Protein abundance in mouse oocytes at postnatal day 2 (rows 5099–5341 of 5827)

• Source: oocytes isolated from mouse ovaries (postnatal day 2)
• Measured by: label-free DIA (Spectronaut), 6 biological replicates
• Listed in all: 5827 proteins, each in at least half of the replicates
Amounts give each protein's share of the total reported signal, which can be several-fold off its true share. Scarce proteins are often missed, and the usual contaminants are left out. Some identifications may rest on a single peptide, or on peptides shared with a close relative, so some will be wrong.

Ska3 (SKA complex subunit 3): 6.9 ppm, detected in 5 of 6; Ube2s (Ubiquitin-conjugating enzyme E2 S): 6.9 ppm; Etnk1 (Ethanolamine kinase 1): 6.9 ppm; Surf6 (Surfeit locus protein 6): 6.9 ppm; Ecd (Protein ecdysoneless homolog): 6.8 ppm; Tst (Thiosulfate sulfurtransferase): 6.8 ppm, detected in 5 of 6; Fancg (Fanconi anemia group G protein homolog): 6.8 ppm, detected in 3 of 6; Rpap2 (Putative RNA polymerase II subunit B1 CTD phosphatase Rpap2): 6.8 ppm; Ksr1 (Kinase suppressor of Ras 1): 6.8 ppm; Gnaz (Guanine nucleotide-binding protein G(z) subunit alpha): 6.8 ppm, detected in 4 of 6; Mbtd1 (MBT domain-containing protein 1): 6.8 ppm; Utp3 (Something about silencing protein 10): 6.8 ppm; Rtf1 (RNA polymerase-associated protein RTF1 homolog): 6.7 ppm; Sik2 (Serine/threonine-protein kinase SIK2): 6.7 ppm; Taf9b (Transcription initiation factor TFIID subunit 9B): 6.7 ppm; Yif1a (Protein YIF1A): 6.7 ppm, detected in 3 of 6; Esf1 (ESF1 homolog): 6.7 ppm; Dpcd (Protein DPCD): 6.7 ppm; Lsr (Lipolysis-stimulated lipoprotein receptor): 6.7 ppm, detected in 5 of 6; Me1 (Malic enzyme): 6.7 ppm.
Tubgcp3 (Gamma-tubulin complex component 3): 6.7 ppm; Itpk1 (Inositol-tetrakisphosphate 1-kinase): 6.6 ppm; Rbm6 (RNA-binding motif protein 6): 6.6 ppm; Cdyl (Chromodomain Y-like protein): 6.6 ppm; Ssbp3 (Single-stranded DNA-binding protein 3): 6.6 ppm, detected in 5 of 6; Ankrd44 (Serine/threonine-protein phosphatase 6 regulatory ankyrin repeat subunit B): 6.6 ppm; Crat (Carnitine O-acetyltransferase): 6.6 ppm; Map3k15 (Mitogen-activated protein kinase kinase kinase 15): 6.6 ppm; Srgap2 (SLIT-ROBO Rho GTPase-activating protein 2): 6.6 ppm, detected in 5 of 6; Otud5 (OTU domain-containing protein 5): 6.6 ppm, detected in 3 of 6; Gstk1 (Glutathione S-transferase kappa 1): 6.5 ppm, detected in 4 of 6; Med24 (Mediator of RNA polymerase II transcription subunit 24): 6.5 ppm; Deptor (DEP domain-containing mTOR-interacting protein): 6.5 ppm; Dmac1 (Distal membrane-arm assembly complex protein 1): 6.5 ppm; Phf1 (PHD finger protein 1): 6.5 ppm; Dpysl3 (Dihydropyrimidinase-related protein 3): 6.5 ppm; Gsdma (Gasdermin-A): 6.5 ppm, detected in 3 of 6; Fsd1 (Fibronectin type III and SPRY domain-containing protein 1): 6.5 ppm; Gtf2h4 (General transcription factor IIH subunit 4): 6.5 ppm; Polr2g (DNA-directed RNA polymerase II subunit RPB7): 6.5 ppm.
C4b (Complement C4-B): 6.5 ppm, detected in 3 of 6; Dhx38 (RNA helicase): 6.5 ppm, detected in 5 of 6; Zbtb44 (Zinc finger and BTB domain-containing protein 44): 6.5 ppm; Gnpda2 (Glucosamine-6-phosphate deaminase 2): 6.5 ppm; Dynlt3 (Dynein light chain Tctex-type 3): 6.5 ppm; Fbxl2 (F-box/LRR-repeat protein 2): 6.4 ppm, detected in 5 of 6; Ccdc134 (Coiled-coil domain-containing protein 134): 6.4 ppm, detected in 3 of 6; Znf511 (Zinc finger protein 511): 6.4 ppm; Sun1 (SUN domain-containing protein 1): 6.4 ppm; Glce (D-glucuronyl C5-epimerase): 6.4 ppm; RO60 (RNA-binding protein Ro60): 6.4 ppm; Bub1 (Mitotic checkpoint serine/threonine-protein kinase BUB1): 6.4 ppm; Maged2 (MAGE family member D2): 6.4 ppm; Nosip (Nitric oxide synthase-interacting protein): 6.4 ppm; Myl6b (Myosin light chain 6B): 6.3 ppm; Cpap (Centrosomal P4.1-associated protein): 6.3 ppm; Acbd7 (Acyl-CoA-binding domain-containing protein 7): 6.3 ppm; Gba2 (Non-lysosomal glucosylceramidase): 6.3 ppm; Mgrn1 (E3 ubiquitin-protein ligase MGRN1): 6.3 ppm, detected in 5 of 6; Terf2 (Telomeric repeat-binding factor 2): 6.3 ppm, detected in 5 of 6.
Q8BGC1 (UPF0489 protein C5orf22 homolog): 6.3 ppm, detected in 5 of 6; Ak1 (Adenylate kinase isoenzyme 1): 6.3 ppm, detected in 5 of 6; Hgsnat (Heparan-alpha-glucosaminide N-acetyltransferase): 6.3 ppm, detected in 5 of 6; Dck (Deoxycytidine kinase): 6.2 ppm; Nudt2 (Bis(5'-nucleosyl)-tetraphosphatase [asymmetrical]): 6.2 ppm; Meaf6 (Chromatin modification-related protein MEAF6): 6.2 ppm; Rad54l2 (Helicase ARIP4): 6.2 ppm; Nptn (Neuroplastin): 6.2 ppm; Map1b (Microtubule-associated protein 1B): 6.2 ppm; Akap17b (A-kinase anchor protein 17B): 6.2 ppm, detected in 5 of 6; Urb1 (Nucleolar pre-ribosomal-associated protein 1): 6.2 ppm; Nhlrc3 (NHL repeat-containing protein 3): 6.2 ppm, detected in 4 of 6; Nopchap1 (NOP protein chaperone 1): 6.2 ppm; Ppil3 (Peptidyl-prolyl cis-trans isomerase-like 3): 6.2 ppm; Rad21 (Double-strand-break repair protein rad21 homolog): 6.2 ppm; Poli (DNA polymerase iota): 6.2 ppm, detected in 5 of 6; Nlrp9a (NACHT, LRR and PYD domains-containing protein 9A): 6.2 ppm, detected in 4 of 6; Pus3 (tRNA pseudouridine(38/39) synthase): 6.1 ppm; Shb (SH2 domain-containing adapter protein B): 6.1 ppm; Mrfap1 (MORF4 family-associated protein 1): 6.1 ppm.
Epn1 (Epsin-1): 6.1 ppm; Mix23 (Protein MIX23): 6.1 ppm; Amfr (E3 ubiquitin-protein ligase AMFR): 6.1 ppm; Adamts14 (A disintegrin-like and metallopeptidase (reprolysin type) with thrombospondin type 1 motif, 14): 6.1 ppm; Itfg2 (KICSTOR complex protein ITFG2): 6.1 ppm, detected in 3 of 6; Brd7 (Bromodomain-containing protein 7): 6.1 ppm; Pex7 (Peroxisomal targeting signal 2 receptor): 6.1 ppm, detected in 3 of 6; Nav2 (Neuron navigator 2): 6.1 ppm; Tbc1d20 (TBC1 domain family member 20): 6.1 ppm; Shc1 (SHC-transforming protein 1): 6.1 ppm; Cadps2 (Calcium-dependent secretion activator 2): 6.1 ppm, detected in 5 of 6; Bod1 (Biorientation of chromosomes in cell division protein 1): 6.1 ppm, detected in 3 of 6; Hpdl (4-hydroxyphenylpyruvate dioxygenase-like protein): 6.1 ppm, detected in 5 of 6; Mprip (Myosin phosphatase Rho-interacting protein): 6.1 ppm; Tnpo2 (Transportin-2): 6 ppm; Abca2 (ATP-binding cassette sub-family A member 2): 6 ppm, detected in 5 of 6; Crtap (Cartilage-associated protein): 6 ppm; Sdcbp2 (Syntenin-2): 6 ppm, detected in 4 of 6; Limd1 (LIM domain-containing protein 1): 6 ppm, detected in 4 of 6; Urm1 (Ubiquitin-related modifier 1): 6 ppm, detected in 4 of 6.
Klhdc4 (Kelch domain-containing protein 4): 6 ppm; Smc1b (Structural maintenance of chromosomes protein 1B): 6 ppm; Ltn1 (E3 ubiquitin-protein ligase listerin): 6 ppm; Oas1d (Inactive 2'-5'-oligoadenylate synthase 1D): 6 ppm; Tango2 (Transport and Golgi organization 2 homolog): 6 ppm, detected in 5 of 6; Znhit6 (Box C/D snoRNA protein 1): 6 ppm; Aldh18a1 (Delta-1-pyrroline-5-carboxylate synthase): 6 ppm, detected in 5 of 6; Caap1 (Caspase activity and apoptosis inhibitor 1): 5.9 ppm; Tinf2 (TERF1-interacting nuclear factor 2): 5.9 ppm; Nsun5 (28S rRNA (cytosine-C(5))-methyltransferase): 5.9 ppm; Fam241a (Uncharacterized protein FAM241A): 5.9 ppm; Cdk13 (Cyclin-dependent kinase 13): 5.9 ppm; Pcif1 (mRNA (2'-O-methyladenosine-N(6)-)-methyltransferase): 5.9 ppm; Asns (Asparagine synthetase [glutamine-hydrolyzing]): 5.9 ppm, detected in 5 of 6; Mrpl30 (Large ribosomal subunit protein uL30m): 5.9 ppm; Mob1b (MOB kinase activator 1B): 5.9 ppm, detected in 5 of 6; Tacc2 (Transforming acidic coiled-coil-containing protein 2): 5.9 ppm; Fam117b (Protein FAM117B): 5.8 ppm; Nfrkb (Nuclear factor related to kappa-B-binding protein): 5.8 ppm; Tmub1 (Transmembrane and ubiquitin-like domain-containing protein 1): 5.8 ppm.
Zmym4 (Zinc finger MYM-type protein 4): 5.8 ppm; Top3a (DNA topoisomerase 3-alpha): 5.8 ppm, detected in 5 of 6; Mvb12a (Multivesicular body subunit 12A): 5.8 ppm; Chd7 (Chromodomain-helicase-DNA-binding protein 7): 5.8 ppm; Lhpp (Phospholysine phosphohistidine inorganic pyrophosphate phosphatase): 5.8 ppm; Rcan3 (Calcipressin-3): 5.8 ppm, detected in 5 of 6; Bclaf3 (BCLAF1 and THRAP3 family member 3): 5.8 ppm; Pola2 (DNA polymerase alpha subunit B): 5.7 ppm; Mrpl35 (Large ribosomal subunit protein bL35m): 5.7 ppm; Khdrbs3 (KH domain-containing, RNA-binding, signal transduction-associated protein 3): 5.7 ppm, detected in 5 of 6; Herpud2 (Homocysteine-responsive endoplasmic reticulum-resident ubiquitin-like domain member 2 protein): 5.7 ppm; R3hdm2 (R3H domain-containing protein 2): 5.7 ppm; Rybp (RING1 and YY1-binding protein): 5.7 ppm; Atrip (ATR-interacting protein): 5.7 ppm; Mt2 (Metallothionein-2): 5.7 ppm, detected in 5 of 6; Plk1 (Serine/threonine-protein kinase PLK1): 5.6 ppm, detected in 5 of 6; Rbm38 (RNA-binding protein 38): 5.6 ppm; Ppp1r13b (Apoptosis-stimulating of p53 protein 1): 5.6 ppm; Nrde2 (Nuclear exosome regulator NRDE2): 5.6 ppm; Dnajc18 (DnaJ homolog subfamily C member 18): 5.6 ppm.
Zfc3h1 (Zinc finger, C3H1-type-containing): 5.6 ppm; Wdr70 (WD repeat-containing protein 70): 5.6 ppm; Shisa9 (Protein shisa-9): 5.6 ppm, detected in 4 of 6; Traf7 (E3 ubiquitin-protein ligase TRAF7): 5.6 ppm; Kansl2 (KAT8 regulatory NSL complex subunit 2): 5.6 ppm, detected in 5 of 6; Xlr3a (X-linked lymphocyte-regulated protein 3A): 5.5 ppm; Terf2ip (Telomeric repeat-binding factor 2-interacting protein 1): 5.5 ppm; Zbtb21 (Zinc finger and BTB domain-containing 21): 5.5 ppm; Fyb2 (FYN-binding protein 2): 5.5 ppm; Hps3 (BLOC-2 complex member HPS3): 5.5 ppm, detected in 5 of 6; Akap7 (A-kinase anchor protein 7 isoform gamma): 5.5 ppm, detected in 5 of 6; Klc2 (Kinesin light chain): 5.5 ppm; P4ha1 (Prolyl 4-hydroxylase subunit alpha-1): 5.5 ppm; Rfx1 (MHC class II regulatory factor RFX1): 5.5 ppm; Fbxw18 (Expressed sequence C85627): 5.5 ppm; Shld2 (Shieldin complex subunit 2): 5.5 ppm, detected in 4 of 6; Znf318 (Zinc finger protein 318): 5.5 ppm; Zscan21 (Zinc finger and SCAN domain-containing protein 21): 5.4 ppm, detected in 5 of 6; Hirip3 (HIRA-interacting protein 3): 5.4 ppm; Igsf3 (Immunoglobulin superfamily member 3): 5.4 ppm, detected in 4 of 6.
Ttc17 (Tetratricopeptide repeat protein 17): 5.4 ppm, detected in 3 of 6; Rlim (E3 ubiquitin-protein ligase RLIM): 5.4 ppm; Smc1a (Structural maintenance of chromosomes protein 1A): 5.4 ppm, detected in 4 of 6; Mrps36 (Alpha-ketoglutarate dehydrogenase component 4): 5.4 ppm, detected in 5 of 6; Ptbp3 (Polypyrimidine tract-binding protein 3): 5.4 ppm, detected in 5 of 6; Plpbp (Pyridoxal phosphate homeostasis protein): 5.4 ppm, detected in 5 of 6; Uvssa (UV-stimulated scaffold protein A): 5.4 ppm, detected in 5 of 6; Pigu (GPI-anchor transamidase component PIGU): 5.4 ppm; Spryd3 (SPRY domain-containing 3): 5.4 ppm, detected in 5 of 6; 2310061I04Rik (RIKEN cDNA 2310061I04 gene): 5.4 ppm, detected in 3 of 6; Wdr41 (WD repeat-containing protein 41): 5.3 ppm; Gle1 (mRNA export factor GLE1): 5.3 ppm; Paqr3 (Progestin and adipoQ receptor family member 3): 5.3 ppm; Riok2 (Serine/threonine-protein kinase RIO2): 5.3 ppm; Pbp2 (Phosphatidylethanolamine-binding protein 2): 5.3 ppm, detected in 4 of 6; Rap2c (Ras-related protein Rap-2c): 5.3 ppm, detected in 5 of 6; Mcrip2 (MAPK regulated corepressor interacting protein 2): 5.3 ppm; Ralgapa1 (Ral GTPase-activating protein subunit alpha-1): 5.3 ppm; Spns1 (Protein spinster homolog 1): 5.3 ppm; Ugdh (UDP-glucose 6-dehydrogenase): 5.3 ppm, detected in 5 of 6.
Uqcc4 (Ubiquinol-cytochrome c reductase complex assembly factor 4): 5.3 ppm; Mkln1 (Muskelin): 5.3 ppm; Chchd5 (Coiled-coil-helix-coiled-coil-helix domain-containing protein 5): 5.3 ppm, detected in 5 of 6; Nol10 (Nucleolar protein 10): 5.3 ppm; Slc38a9 (Neutral amino acid transporter 9): 5.2 ppm, detected in 4 of 6; Gnptg (N-acetylglucosamine-1-phosphotransferase subunit gamma): 5.2 ppm, detected in 5 of 6; Ptpn9 (Tyrosine-protein phosphatase non-receptor type 9): 5.2 ppm; Med10 (Mediator of RNA polymerase II transcription subunit 10): 5.2 ppm, detected in 4 of 6; Iba57 (Iron-sulfur cluster assembly factor IBA57, mitochondrial): 5.2 ppm; Setdb1 (Histone-lysine N-methyltransferase SETDB1): 5.2 ppm; Atf6b (Cyclic AMP-dependent transcription factor ATF-6 beta): 5.2 ppm; Cass4 (Cas scaffolding protein family member 4): 5.2 ppm, detected in 4 of 6; Gid4 (Glucose-induced degradation protein 4 homolog): 5.2 ppm; Cst3 (Cystatin-C): 5.2 ppm; Sri (Sorcin): 5.1 ppm; Unc119b (Protein unc-119 homolog B): 5.1 ppm; Cnot8 (CCR4-NOT transcription complex subunit 8): 5.1 ppm; Dcaf10 (DDB1- and CUL4-associated factor 10): 5.1 ppm; Gdap1 (Ganglioside-induced differentiation-associated protein 1): 5.1 ppm; Insr (Insulin receptor): 5.1 ppm.
Znf609 (Zinc finger protein 609): 5.1 ppm; Mettl2 (tRNA N(3)-cytidine methyltransferase METTL2): 5.1 ppm; Derpc (Decreased expression in renal and prostate cancer protein): 5.1 ppm; Tnfaip8 (Tumor necrosis factor alpha-induced protein 8): 5.1 ppm; Inip (SOSS complex subunit C): 5.1 ppm; Arhgap10 (Rho GTPase-activating protein 10): 5.1 ppm, detected in 4 of 6; Slc35b2 (Adenosine 3'-phospho 5'-phosphosulfate transporter 1): 5.1 ppm, detected in 5 of 6; Shroom3 (Protein Shroom3): 5.1 ppm; Acaa1b (3-ketoacyl-CoA thiolase B, peroxisomal): 5.1 ppm, detected in 3 of 6; Med20 (Mediator of RNA polymerase II transcription subunit 20): 5.1 ppm; Stk31 (Serine/threonine-protein kinase 31): 5 ppm; Mlxipl (Carbohydrate-responsive element-binding protein): 5 ppm, detected in 4 of 6; Uri1 (Unconventional prefoldin RPB5 interactor): 5 ppm; Rabep2 (Rab GTPase-binding effector protein 2): 5 ppm, detected in 4 of 6; Nsmce1 (Non-structural maintenance of chromosomes element 1 homolog): 5 ppm, detected in 4 of 6; Ulk1 (Serine/threonine-protein kinase ULK1): 5 ppm; Ddx11 (ATP-dependent DNA helicase DDX11): 5 ppm, detected in 5 of 6; Kbtbd7 (Kelch repeat and BTB (POZ) domain-containing 7): 5 ppm; Fyttd1 (UAP56-interacting factor): 5 ppm; Ogfod3 (2-oxoglutarate and iron-dependent oxygenase domain-containing protein 3): 5 ppm, detected in 4 of 6.
Exosc3 (Exosome complex component RRP40): 5 ppm, detected in 5 of 6; Fam83g (Protein FAM83G): 5 ppm; Fto (Alpha-ketoglutarate-dependent dioxygenase FTO): 5 ppm; Mfsd6 (Major facilitator superfamily domain-containing protein 6): 5 ppm, detected in 3 of 6; Suco (SUN domain-containing ossification factor): 5 ppm, detected in 5 of 6; Drc3 (Dynein regulatory complex subunit 3): 5 ppm; A530032D15Rik (RIKEN cDNA A530032D15Rik gene): 5 ppm, detected in 5 of 6; Mocs2 (Molybdopterin synthase sulfur carrier subunit): 4.9 ppm, detected in 5 of 6; Fam53c (Protein FAM53C): 4.9 ppm, detected in 3 of 6; Abhd13 (Protein ABHD13): 4.9 ppm, detected in 5 of 6; Bspry (B box and SPRY domain-containing protein): 4.9 ppm, detected in 3 of 6; Isoc2a (Isochorismatase domain-containing protein 2A): 4.9 ppm; Fam185a (Protein FAM185A): 4.9 ppm, detected in 5 of 6; Usp36 (Ubiquitin carboxyl-terminal hydrolase 36): 4.9 ppm, detected in 5 of 6; Flcn (Folliculin): 4.9 ppm; Atrn (Attractin): 4.9 ppm; Ttc13 (Tetratricopeptide repeat domain 13): 4.9 ppm; Pgap1 (GPI inositol-deacylase): 4.9 ppm; Mgme1 (Mitochondrial genome maintenance exonuclease 1): 4.9 ppm; Trps1 (Zinc finger transcription factor Trps1): 4.9 ppm, detected in 3 of 6.
Man2b1 (Lysosomal alpha-mannosidase): 4.9 ppm, detected in 5 of 6; Q5EBG8 (Uncharacterized protein C1orf50 homolog): 4.8 ppm, detected in 5 of 6; Lmbrd1 (Lysosomal cobalamin transport escort protein LMBD1): 4.8 ppm.